**Xenopus laevis Sperm-associated antigen 1 isoform X1 (spag1.S) [A0A8J0T515]**

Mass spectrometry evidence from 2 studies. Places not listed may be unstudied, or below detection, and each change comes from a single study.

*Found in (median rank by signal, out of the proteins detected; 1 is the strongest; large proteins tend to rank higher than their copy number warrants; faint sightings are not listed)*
oocytes  rank 3500 of 5100 (1 study)

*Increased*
dexamethasone (48 h) vs not induced, in Xenopus laevis A6-MCI kidney epithelial cells (inducible Multicilin): 3.2-fold (n=3)
dexamethasone (72 h) vs not induced, in Xenopus laevis A6-MCI kidney epithelial cells (inducible Multicilin): 3.5-fold (n=3)